# VIT_02s0025g00340 monodehydroascorbate reductase (NADH), Vitis vinifera [D7TV61]

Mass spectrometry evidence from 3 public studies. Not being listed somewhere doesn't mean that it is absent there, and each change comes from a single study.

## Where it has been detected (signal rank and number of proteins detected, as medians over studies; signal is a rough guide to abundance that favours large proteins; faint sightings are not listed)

- leaf; no. 340 of 2900 (1 study)
- berry mesocarp; no. 240 of 1400 (1 study)
- leaf (Vitis vinifera with Grapevine red blotch virus); no. 360 of 3000 (1 study)
- young leaf (Vitis vinifera with Grapevine red blotch virus); no. 540 of 2400 (1 study)
- berry skin; no. 360 of 1000 (1 study)
- young leaf; no. 560 of 2400 (1 study)
- berry skin (Vitis vinifera with Vitis berlandieri with Vitis riparia); no. 360 of 1000 (1 study)
- leaf petiole (Vitis vinifera with Grapevine red blotch virus); no. 810 of 4000 (1 study)
- berry skin (Vitis vinifera with Vitis labrusca); no. 410 of 820 (1 study)
- leaf petiole; no. 960 of 3900 (1 study)

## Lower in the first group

- veraison vs pre-veraison [berry mesocarp of Niagara Rosada grapevine]: 2.3x (n=3)
- post-veraison vs pre-veraison [berry mesocarp of Niagara Rosada grapevine]: 3.5x (n=3)